**NP_001230226.1 – collagen alpha-1(III) chain precursor in Sus scrofa**

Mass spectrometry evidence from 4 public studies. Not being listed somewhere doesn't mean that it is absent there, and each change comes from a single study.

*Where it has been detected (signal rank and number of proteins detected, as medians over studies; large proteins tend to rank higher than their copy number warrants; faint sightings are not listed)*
maxillary alveolar bone — rank 15 of 430 (1 study)
mandibular alveolar bone — rank 16 of 400 (1 study)
muscle satellite cells — rank 1000 of 2700 (1 study)
skeletal muscle (upper arm) — rank 800 of 1600 (1 study)
biceps femoris muscle — rank 630 of 910 (1 study)
skeletal muscle (thigh) — rank 960 of 1700 (1 study)

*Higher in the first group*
DMD exon 52 deletion vs wild type, younger than 1 week — skeletal muscle of domestic pigs — 10-fold (n=4)